## Leishmania donovani LDBPK_181020 (Uncharacterized protein)

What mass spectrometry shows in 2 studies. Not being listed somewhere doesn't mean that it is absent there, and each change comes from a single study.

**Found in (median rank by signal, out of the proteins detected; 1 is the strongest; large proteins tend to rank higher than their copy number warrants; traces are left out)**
- axenic amastigotes	rank 1600 of 2500 (1 study)
- cultured cells	rank 3100 of 5600 (1 study)

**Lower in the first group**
- 24 h putrescine starvation vs putrescine-supplemented 0 h — Leishmania donovani ornithine decarboxylase deletion (del-odc) promastigotes — 1.3-fold (n=3)
- 48 h putrescine starvation vs putrescine-supplemented 0 h — Leishmania donovani ornithine decarboxylase deletion (del-odc) promastigotes — 1.3-fold (n=3)